Macaca fascicularis VPS26A (Macaca fascicularis brain cDNA clone: QflA-17517, similar to human vacuolar protein sorting 26 (yeast) (VPS26), mRNA, RefSeq: NM_004896.2)

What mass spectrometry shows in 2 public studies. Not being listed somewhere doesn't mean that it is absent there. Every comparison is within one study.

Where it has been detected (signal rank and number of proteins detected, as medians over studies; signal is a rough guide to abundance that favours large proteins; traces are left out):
- spinal cord  rank 1300 of 5200 (1 study)
- cerebral cortex  rank 1500 of 5300 (1 study)

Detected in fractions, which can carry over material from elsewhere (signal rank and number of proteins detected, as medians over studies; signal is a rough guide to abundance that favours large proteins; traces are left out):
- cerebral cortex, synaptosomes  rank 680 of 7900 (1 study)